## Q2KIX7 (Protein HP-25 homolog 1) in Bos taurus

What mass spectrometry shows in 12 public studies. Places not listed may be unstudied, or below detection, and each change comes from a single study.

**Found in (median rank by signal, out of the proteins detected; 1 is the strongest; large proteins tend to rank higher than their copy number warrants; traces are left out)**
blood plasma; rank 48 of 220 (2 studies, 43 to 53)
vitreous humor; rank 120 of 1200 (1 study)
blood serum; rank 160 of 400 (1 study)
milk; rank 210 of 400 (1 study)
corpus luteum; rank 440 of 1700 (1 study)
liver; rank 480 of 720 (1 study)
submandibular gland; rank 1400 of 3100 (1 study)
anterior pituitary; rank 2000 of 3800 (1 study)
testis; rank 2300 of 4400 (1 study)
kidney; rank 2700 of 5200 (1 study)

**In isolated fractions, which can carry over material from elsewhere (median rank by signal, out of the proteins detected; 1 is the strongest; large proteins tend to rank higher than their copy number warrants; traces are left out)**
fetal bovine serum, small extracellular vesicles; rank 210 of 800 (1 study)

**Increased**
high plane of nutrition vs moderate plane of nutrition — anterior pituitary gland of 21-week-old Angus heifer calves — 1.7× (n=12)

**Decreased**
heat inactivation after EV depletion vs no heat inactivation — small extracellular vesicles isolated by ultracentrifugation from foetal bovine serum — 3× (n=3)
heat inactivation after EV depletion vs heat inactivation before EV depletion — small extracellular vesicles isolated by ultracentrifugation from foetal bovine serum — 4.5× (n=3)